Abcd1 (ATP-binding cassette sub-family D member 1), Drosophila melanogaster

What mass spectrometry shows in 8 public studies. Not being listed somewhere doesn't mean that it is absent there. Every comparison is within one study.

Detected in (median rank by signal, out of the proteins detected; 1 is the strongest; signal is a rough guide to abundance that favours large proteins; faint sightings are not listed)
- midgut — no. 430 of 1900 (2 studies, 350 to 500)
- larva — no. 1600 of 5100 (2 studies, 1200 to 2000)
- prepupa — no. 2800 of 6900 (1 study)
- head — no. 2500 of 5100 (2 studies, 2000 to 3000)

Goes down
- dissected guts of adult female Drosophila melanogaster | P. entomophila infection (16 h) vs uninfected | 1.6-fold (n=5)
- midguts of w1118 Drosophila melanogaster animals | 0 h RPF vs -4 h RPF | 1.7-fold (n=4)

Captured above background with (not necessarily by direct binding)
- anti-GFP pull-downs from Drosophila S2 cells vs anti-GFP pull-downs from Drosophila S2 cells expressing GFP | detour:GFP pull-down vs GFP alone | quantified only in detour:GFP (n=3)